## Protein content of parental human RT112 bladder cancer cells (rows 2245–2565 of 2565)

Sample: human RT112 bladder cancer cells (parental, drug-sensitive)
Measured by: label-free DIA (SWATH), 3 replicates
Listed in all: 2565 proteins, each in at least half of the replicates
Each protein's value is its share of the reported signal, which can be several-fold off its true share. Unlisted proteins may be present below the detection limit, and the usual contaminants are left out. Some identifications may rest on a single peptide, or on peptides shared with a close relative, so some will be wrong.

EPB41L2 Band 4.1-like protein 2 — 63 ppm
LAGE3 EKC/KEOPS complex subunit LAGE3 — 63 ppm
MSN Moesin — 63 ppm
SEPTIN10 Septin-10 — 63 ppm
TLE3 Transducin-like enhancer protein 3 — 63 ppm
NECAP1 Adaptin ear-binding coat-associated protein 1 — 63 ppm
RRM2B Ribonucleoside-diphosphate reductase subunit M2 B — 63 ppm
GOLGB1 Golgin subfamily B member 1 — 63 ppm
ARMT1 Damage-control phosphatase ARMT1 — 63 ppm
DNAJB2 DnaJ homolog subfamily B member 2 — 63 ppm
PTPRF Receptor-type tyrosine-protein phosphatase F — 63 ppm
TTC9C Tetratricopeptide repeat protein 9C — 63 ppm
DHX30 ATP-dependent RNA helicase DHX30 — 63 ppm
MRPS35 Small ribosomal subunit protein mS35 — 62 ppm
EMD Emerin — 62 ppm
CHAMP1 Chromosome alignment-maintaining phosphoprotein 1 — 62 ppm
GAA Lysosomal alpha-glucosidase — 62 ppm
USP8 Ubiquitin carboxyl-terminal hydrolase 8 — 62 ppm
ARHGAP17 Rho GTPase-activating protein 17 — 62 ppm
CUL5 Cullin-5 — 62 ppm
PUS1 Pseudouridylate synthase 1 homolog — 62 ppm
ERAP2 Endoplasmic reticulum aminopeptidase 2 — 62 ppm
AKAP8 A-kinase anchor protein 8 — 62 ppm
BRCC3 Lys-63-specific deubiquitinase BRCC36 — 62 ppm
SMAD2 Mothers against decapentaplegic homolog 2 — 61 ppm
MRPL58 Large ribosomal subunit protein mL62 — 61 ppm
JUNB Transcription factor JunB — 61 ppm
SERINC1 Serine incorporator 1 — 61 ppm
RRP1B Ribosomal RNA processing protein 1 homolog B — 61 ppm
NCBP1 Nuclear cap-binding protein subunit 1 — 61 ppm
COPE Coatomer subunit epsilon — 60 ppm
GDA Guanine deaminase — 60 ppm
NCBP3 Nuclear cap-binding protein subunit 3 — 60 ppm
KANK2 KN motif and ankyrin repeat domain-containing protein 2 — 60 ppm
STXBP1 Syntaxin-binding protein 1 — 60 ppm
BACC1 BPTF-associated chromatin complex component 1 — 60 ppm
ATP5PO ATP synthase peripheral stalk subunit OSCP, mitochondrial — 60 ppm
TOP2B DNA topoisomerase 2-beta — 60 ppm
SUMO1 Small ubiquitin-related modifier 1 — 60 ppm
SLK STE20-like serine/threonine-protein kinase — 60 ppm
CAP2 Adenylyl cyclase-associated protein 2 — 59 ppm
TP63 Tumor protein 63 — 59 ppm
DIPK2A Divergent protein kinase domain 2A — 59 ppm
TCEAL3 Transcription elongation factor A protein-like 3 — 59 ppm
DHX16 Pre-mRNA-splicing factor ATP-dependent RNA helicase DHX16 — 59 ppm
UQCRB Cytochrome b-c1 complex subunit 7 — 59 ppm
SHTN1 Shootin-1 — 58 ppm
HS2ST1 Heparan sulfate 2-O-sulfotransferase 1 — 58 ppm
BLOC1S3 Biogenesis of lysosome-related organelles complex 1 subunit 3 — 58 ppm
PI4KA Phosphatidylinositol 4-kinase alpha — 58 ppm
PIP4K2C Phosphatidylinositol 5-phosphate 4-kinase type-2 gamma — 58 ppm
NDUFS1 NADH-ubiquinone oxidoreductase 75 kDa subunit, mitochondrial — 58 ppm
LAS1L Ribosomal biogenesis protein LAS1L — 58 ppm
DSG2 Desmoglein-2 — 58 ppm
TOM1L2 TOM1-like protein 2 — 58 ppm
ATG7 Ubiquitin-like modifier-activating enzyme ATG7 — 57 ppm
ARAP1 Arf-GAP with Rho-GAP domain, ANK repeat and PH domain-containing protein 1 — 57 ppm
CDC23 Cell division cycle protein 23 homolog — 57 ppm
KIFBP KIF-binding protein — 57 ppm
XPO5 Exportin-5 — 57 ppm
HBS1L HBS1-like protein — 57 ppm
PLD3 5'-3' exonuclease PLD3 — 57 ppm
GOLM1 Golgi membrane protein 1 — 57 ppm
PKN2 Serine/threonine-protein kinase N2 — 57 ppm
TRAFD1 TRAF-type zinc finger domain-containing protein 1 — 57 ppm
MYO1D Unconventional myosin-Id — 56 ppm
TMED3 Transmembrane emp24 domain-containing protein 3 — 56 ppm
DAG1 Dystroglycan 1 — 56 ppm
DCTN5 Dynactin subunit 5 — 56 ppm
GLYR1 Cytokine-like nuclear factor N-PAC — 56 ppm
SLC35B2 Adenosine 3'-phospho 5'-phosphosulfate transporter 1 — 55 ppm
RELA Transcription factor p65 — 55 ppm
ACO1 Cytoplasmic aconitate hydratase — 55 ppm
ITSN1 Intersectin-1 — 55 ppm
STK10 Serine/threonine-protein kinase 10 — 55 ppm
DCAF8 DDB1- and CUL4-associated factor 8 — 55 ppm
CHID1 Chitinase domain-containing protein 1 — 55 ppm
ASPH Aspartyl/asparaginyl beta-hydroxylase — 55 ppm
SLC44A1 Choline transporter-like protein 1 — 55 ppm
THUMPD3 tRNA (guanine(6)-N(2))-methyltransferase THUMP3 — 54 ppm
CLEC3B Tetranectin — 54 ppm
ECPAS Proteasome adapter and scaffold protein ECM29 — 54 ppm
NDUFA4 Cytochrome c oxidase subunit NDUFA4 — 54 ppm
TSC22D2 TSC22 domain family protein 2 — 54 ppm
HIBCH 3-hydroxyisobutyryl-CoA hydrolase, mitochondrial — 54 ppm
DNAJB4 DnaJ homolog subfamily B member 4 — 54 ppm
PDIA5 Protein disulfide-isomerase A5 — 53 ppm
NCSTN Nicastrin — 53 ppm
TNS3 Tensin-3 — 53 ppm
ATG4B Cysteine protease ATG4B — 53 ppm
MACF1 Microtubule-actin cross-linking factor 1, isoforms 1/2/3/4/5 — 53 ppm
WBP2 WW domain-binding protein 2 — 52 ppm
MRPL44 Large ribosomal subunit protein mL44 — 52 ppm
TAOK3 Serine/threonine-protein kinase TAO3 — 52 ppm
MYH10 Myosin-10 — 52 ppm
MYO1C Unconventional myosin-Ic — 52 ppm
IFT27 Intraflagellar transport protein 27 homolog — 52 ppm
LAMC2 Laminin subunit gamma-2 — 52 ppm
DDAH2 Putative hydrolase DDAH2 — 52 ppm
FAM120A Constitutive coactivator of PPAR-gamma-like protein 1 — 52 ppm
DECR1 2,4-dienoyl-CoA reductase [(3E)-enoyl-CoA-producing], mitochondrial — 51 ppm
ABCF1 ATP-binding cassette sub-family F member 1 — 51 ppm
EPCAM Epithelial cell adhesion molecule — 51 ppm
HOOK3 Protein Hook homolog 3 — 51 ppm
STRN Striatin — 51 ppm
ERLEC1 Endoplasmic reticulum lectin 1 — 51 ppm
HAGH Hydroxyacylglutathione hydrolase, mitochondrial — 51 ppm
PDE12 2',5'-phosphodiesterase 12 — 51 ppm
MRPS28 Small ribosomal subunit protein bS1m — 51 ppm
NOL11 Nucleolar protein 11 — 51 ppm
H1-10 Histone H1.10 — 51 ppm
PEX19 Peroxisomal biogenesis factor 19 — 50 ppm
HIF1AN Hypoxia-inducible factor 1-alpha inhibitor — 50 ppm
LETM1 Mitochondrial proton/calcium exchanger protein — 50 ppm
KYNU Kynureninase — 50 ppm
NQO2 Ribosyldihydronicotinamide dehydrogenase [quinone] — 50 ppm
IGF2R Cation-independent mannose-6-phosphate receptor — 50 ppm
ECI1 Enoyl-CoA delta isomerase 1, mitochondrial — 50 ppm
BRD4 Bromodomain-containing protein 4 — 50 ppm
SLC7A6OS Probable RNA polymerase II nuclear localization protein SLC7A6OS — 49 ppm
RAB8A Ras-related protein Rab-8A — 49 ppm
ADGRG1 Adhesion G-protein coupled receptor G1 — 49 ppm
ANKFY1 Rabankyrin-5 — 49 ppm
HINT2 Adenosine 5'-monophosphoramidase HINT2 — 49 ppm
IARS2 Isoleucine--tRNA ligase, mitochondrial — 49 ppm
ELF1 ETS-related transcription factor Elf-1 — 49 ppm
LARP7 La-related protein 7 — 49 ppm
KLC2 Kinesin light chain 2 — 49 ppm
CCDC47 PAT complex subunit CCDC47 — 49 ppm
TOP1 DNA topoisomerase 1 — 49 ppm
VILL Villin-like protein — 49 ppm
SLC25A11 Mitochondrial 2-oxoglutarate/malate carrier protein — 49 ppm
ABCF2 ATP-binding cassette sub-family F member 2 — 48 ppm
UFL1 E3 UFM1-protein ligase 1 — 48 ppm
RBM19 Probable RNA-binding protein 19 — 48 ppm
TOMM70 Mitochondrial import receptor subunit TOM70 — 48 ppm
EPX Eosinophil peroxidase — 48 ppm
TNPO2 Transportin-2 — 48 ppm
BDH2 Dehydrogenase/reductase SDR family member 6 — 48 ppm
WASHC5 WASH complex subunit 5 — 48 ppm
SOWAHC Ankyrin repeat domain-containing protein SOWAHC — 48 ppm
SMARCA2 SWI/SNF-related matrix-associated actin-dependent regulator of chromatin subfamily A member 2 — 48 ppm
GAPVD1 GTPase-activating protein and VPS9 domain-containing protein 1 — 48 ppm
NDUFA2 NADH dehydrogenase [ubiquinone] 1 alpha subcomplex subunit 2 — 47 ppm
PGM3 Phosphoacetylglucosamine mutase — 47 ppm
TRIOBP TRIO and F-actin-binding protein — 47 ppm
RAC2 Ras-related C3 botulinum toxin substrate 2 — 47 ppm
ASPSCR1 Tether containing UBX domain for GLUT4 — 47 ppm
VCPIP1 Deubiquitinating protein VCPIP1 — 47 ppm
MAP3K20 Mitogen-activated protein kinase kinase kinase 20 — 47 ppm
GATD1 Glutamine amidotransferase-like class 1 domain-containing protein 1 — 47 ppm
AGTRAP Type-1 angiotensin II receptor-associated protein — 47 ppm
PBDC1 Protein PBDC1 — 47 ppm
TINAGL1 Tubulointerstitial nephritis antigen-like — 47 ppm
PRPSAP1 Phosphoribosyl pyrophosphate synthase-associated protein 1 — 46 ppm
CXADR Coxsackievirus and adenovirus receptor — 46 ppm
HIBADH 3-hydroxyisobutyrate dehydrogenase, mitochondrial — 46 ppm
CASP7 Caspase-7 — 46 ppm
GFM1 Elongation factor G, mitochondrial — 46 ppm
LAMP2 Lysosome-associated membrane glycoprotein 2 — 46 ppm
MRPL48 Large ribosomal subunit protein mL48 — 45 ppm
MGMT Methylated-DNA--protein-cysteine methyltransferase — 45 ppm
MAP2K3 Dual specificity mitogen-activated protein kinase kinase 3 — 45 ppm
EXOSC10 Exosome complex component 10 — 45 ppm
DNAAF5 Dynein axonemal assembly factor 5 — 45 ppm
POLR2A DNA-directed RNA polymerase II subunit RPB1 — 45 ppm
MTDH Protein LYRIC — 45 ppm
PRKACB cAMP-dependent protein kinase catalytic subunit beta — 45 ppm
XPNPEP1 Xaa-Pro aminopeptidase 1 — 45 ppm
LRRC59 Leucine-rich repeat-containing protein 59 — 45 ppm
NUP153 Nuclear pore complex protein Nup153 — 45 ppm
PLEKHA6 Pleckstrin homology domain-containing family A member 6 — 45 ppm
TRAPPC6B Trafficking protein particle complex subunit 6B — 45 ppm
LEO1 RNA polymerase-associated protein LEO1 — 44 ppm
DGKA Diacylglycerol kinase alpha — 44 ppm
CPOX Oxygen-dependent coproporphyrinogen-III oxidase, mitochondrial — 44 ppm
COA6 Cytochrome c oxidase assembly factor 6 homolog — 44 ppm
MAVS Mitochondrial antiviral-signaling protein — 43 ppm
GLA Alpha-galactosidase A — 43 ppm
CEBPB CCAAT/enhancer-binding protein beta — 43 ppm
CD47 Leukocyte surface antigen CD47 — 43 ppm
STAT3 Signal transducer and activator of transcription 3 — 43 ppm
STK38 Serine/threonine-protein kinase 38 — 43 ppm
TOR1AIP1 Torsin-1A-interacting protein 1 — 43 ppm
CHMP4C Charged multivesicular body protein 4c — 43 ppm
IPO9 Importin-9 — 42 ppm
KIAA1217 Sickle tail protein homolog — 42 ppm
MAP3K6 Mitogen-activated protein kinase kinase kinase 6 — 42 ppm
COMMD5 COMM domain-containing protein 5 — 42 ppm
SCRIB Protein scribble homolog — 42 ppm
PTPN23 Tyrosine-protein phosphatase non-receptor type 23 — 42 ppm
PDHB Pyruvate dehydrogenase E1 component subunit beta, mitochondrial — 42 ppm
DHX36 ATP-dependent DNA/RNA helicase DHX36 — 42 ppm
COX5B Cytochrome c oxidase subunit 5B, mitochondrial — 42 ppm
AGL Glycogen debranching enzyme — 42 ppm
PHIP PH-interacting protein — 42 ppm
FLOT1 Flotillin-1 — 41 ppm
METTL13 eEF1A lysine and N-terminal methyltransferase — 41 ppm
TMA16 Translation machinery-associated protein 16 — 41 ppm
GYS1 Glycogen [starch] synthase, muscle — 41 ppm
BAG5 BAG family molecular chaperone regulator 5 — 41 ppm
ELP2 Elongator complex protein 2 — 41 ppm
DYNLT3 Dynein light chain Tctex-type 3 — 41 ppm
ATP2B1 Plasma membrane calcium-transporting ATPase 1 — 41 ppm
OPA1 Dynamin-like GTPase OPA1, mitochondrial — 41 ppm
WDR3 WD repeat-containing protein 3 — 41 ppm
SELENOO Protein adenylyltransferase SelO, mitochondrial — 41 ppm
PALLD Palladin — 41 ppm
CKAP4 Cytoskeleton-associated protein 4 — 41 ppm
TOP2A DNA topoisomerase 2-alpha — 40 ppm
ATP5F1C ATP synthase F(1) complex subunit gamma, mitochondrial — 40 ppm
MAP2K1 Dual specificity mitogen-activated protein kinase kinase 1 — 40 ppm
PITRM1 Presequence protease, mitochondrial — 40 ppm
PSMB9 Proteasome subunit beta type-9 — 40 ppm
TIMM9 Mitochondrial import inner membrane translocase subunit Tim9 — 39 ppm
CGN Cingulin — 39 ppm
CCDC9B Coiled-coil domain-containing protein 9B — 39 ppm
LAMB2 Laminin subunit beta-2 — 39 ppm
ENO2 Gamma-enolase — 39 ppm
COPS2 COP9 signalosome complex subunit 2 — 39 ppm
CDC42EP4 Cdc42 effector protein 4 — 39 ppm
SNX18 Sorting nexin-18 — 38 ppm
TBC1D22A TBC1 domain family member 22A — 38 ppm
ITGA6 Integrin alpha-6 — 38 ppm
TKFC Triokinase/FMN cyclase — 38 ppm
ALCAM CD166 antigen — 38 ppm
CDC16 Cell division cycle protein 16 homolog — 37 ppm
ID1 DNA-binding protein inhibitor ID-1 — 37 ppm
SNX4 Sorting nexin-4 — 37 ppm
CRLF3 Cytokine receptor-like factor 3 — 37 ppm
CYC1 Cytochrome c1, heme protein, mitochondrial — 37 ppm
PRKACA cAMP-dependent protein kinase catalytic subunit alpha — 37 ppm
SLC25A24 Mitochondrial adenyl nucleotide antiporter SLC25A24 — 37 ppm
DNAJC10 DnaJ homolog subfamily C member 10 — 36 ppm
UQCRC2 Cytochrome b-c1 complex subunit 2, mitochondrial — 36 ppm
RBM22 Pre-mRNA-splicing factor RBM22 — 36 ppm
HDDC2 5'-deoxynucleotidase HDDC2 — 36 ppm
TIMM50 Mitochondrial import inner membrane translocase subunit TIM50 — 36 ppm
DNAJC13 DnaJ homolog subfamily C member 13 — 36 ppm
USP47 Ubiquitin carboxyl-terminal hydrolase 47 — 36 ppm
RNASEL 2-5A-dependent ribonuclease — 35 ppm
TMX1 Thioredoxin-related transmembrane protein 1 — 35 ppm
ARHGEF7 Rho guanine nucleotide exchange factor 7 — 35 ppm
NPLOC4 Nuclear protein localization protein 4 homolog — 35 ppm
TRNT1 CCA tRNA nucleotidyltransferase 1, mitochondrial — 35 ppm
IRF2BPL Probable E3 ubiquitin-protein ligase IRF2BPL — 34 ppm
BRAT1 Integrator complex assembly factor BRAT1 — 34 ppm
LUC7L Putative RNA-binding protein Luc7-like 1 — 34 ppm
CYB5R3 NADH-cytochrome b5 reductase 3 — 34 ppm
SMARCC2 SWI/SNF complex subunit SMARCC2 — 34 ppm
ELP1 Elongator complex protein 1 — 34 ppm
MARK2 Serine/threonine-protein kinase MARK2 — 33 ppm
RAI14 Ankycorbin — 33 ppm
NUP188 Nucleoporin NUP188 — 33 ppm
FKBP5 Peptidyl-prolyl cis-trans isomerase FKBP5 — 33 ppm
GNAI2 Guanine nucleotide-binding protein G(i) subunit alpha-2 — 33 ppm
NUDT16 U8 snoRNA-decapping enzyme — 33 ppm
TNS1 Tensin-1 — 32 ppm
MRPS14 Small ribosomal subunit protein uS14m — 32 ppm
TSFM Elongation factor Ts, mitochondrial — 32 ppm
LIMD1 LIM domain-containing protein 1 — 32 ppm
PC Pyruvate carboxylase, mitochondrial — 32 ppm
NDUFV1 NADH dehydrogenase [ubiquinone] flavoprotein 1, mitochondrial — 32 ppm
LUM Lumican — 32 ppm
ACTR1B Beta-centractin — 31 ppm
HRAS GTPase HRas — 31 ppm
NDUFA8 NADH dehydrogenase [ubiquinone] 1 alpha subcomplex subunit 8 — 31 ppm
LANCL2 LanC-like protein 2 — 31 ppm
SMCHD1 Structural maintenance of chromosomes flexible hinge domain-containing protein 1 — 31 ppm
GRIPAP1 GRIP1-associated protein 1 — 31 ppm
LRCH3 DISP complex protein LRCH3 — 31 ppm
MAN2B1 Lysosomal alpha-mannosidase — 31 ppm
NECTIN1 Nectin-1 — 31 ppm
FERMT1 Fermitin family homolog 1 — 30 ppm
REPS1 RalBP1-associated Eps domain-containing protein 1 — 30 ppm
PCID2 PCI domain-containing protein 2 — 30 ppm
HEXB Beta-hexosaminidase subunit beta — 30 ppm
MPHOSPH8 M-phase phosphoprotein 8 — 30 ppm
AK3 GTP:AMP phosphotransferase AK3, mitochondrial — 30 ppm
FN3KRP Ketosamine-3-kinase — 30 ppm
EIF2B5 Translation initiation factor eIF2B subunit epsilon — 30 ppm
ESYT1 Extended synaptotagmin-1 — 30 ppm
MACROD1 ADP-ribose glycohydrolase MACROD1 — 29 ppm
RMDN1 Regulator of microtubule dynamics protein 1 — 29 ppm
SLC30A1 Proton-coupled zinc antiporter SLC30A1 — 29 ppm
GSN Gelsolin — 29 ppm
USP39 Ubiquitin carboxyl-terminal hydrolase 39 — 29 ppm
DHRS1 Dehydrogenase/reductase SDR family member 1 — 29 ppm
KAT7 Histone acetyltransferase KAT7 — 28 ppm
RAP2B Ras-related protein Rap-2b — 28 ppm
URM1 Ubiquitin-related modifier 1 — 28 ppm
SCYL2 SCY1-like protein 2 — 27 ppm
ALDH6A1 Methylmalonate-semialdehyde/malonate-semialdehyde dehydrogenase [acylating], mitochondrial — 27 ppm
MSI2 RNA-binding protein Musashi homolog 2 — 27 ppm
PRKAR2B cAMP-dependent protein kinase type II-beta regulatory subunit — 27 ppm
EXOC3 Exocyst complex component 3 — 27 ppm
VPS13C Intermembrane lipid transfer protein VPS13C — 27 ppm
SEPTIN6 Septin-6 — 27 ppm
FLNC Filamin-C — 27 ppm
CLASP1 CLIP-associating protein 1 — 26 ppm
STX10 Syntaxin-10 — 25 ppm
TNC Tenascin — 25 ppm
DRG2 Developmentally-regulated GTP-binding protein 2 — 25 ppm
RPS27L Ribosomal protein eS27-like — 25 ppm
LGMN Legumain — 25 ppm
PCK2 Phosphoenolpyruvate carboxykinase [GTP], mitochondrial — 24 ppm
NDE1 Nuclear distribution protein nudE homolog 1 — 24 ppm
NF1 Neurofibromin — 23 ppm
UNC13D Protein unc-13 homolog D — 23 ppm
SP100 Nuclear autoantigen Sp-100 — 23 ppm
PARP4 Protein mono-ADP-ribosyltransferase PARP4 — 23 ppm
NFKB2 Nuclear factor NF-kappa-B p100 subunit — 23 ppm
FLYWCH2 FLYWCH family member 2 — 21 ppm
LCP1 Plastin-2 — 21 ppm
MRPS18B Small ribosomal subunit protein mS40 — 21 ppm
AK4 Adenylate kinase 4, mitochondrial — 21 ppm
POF1B Protein POF1B — 20 ppm
C8orf82 UPF0598 protein C8orf82 — 19 ppm
DDRGK1 DDRGK domain-containing protein 1 — 17 ppm
SLC25A13 Electrogenic aspartate/glutamate antiporter SLC25A13, mitochondrial — 16 ppm
DNAJC11 DnaJ homolog subfamily C member 11 — 13 ppm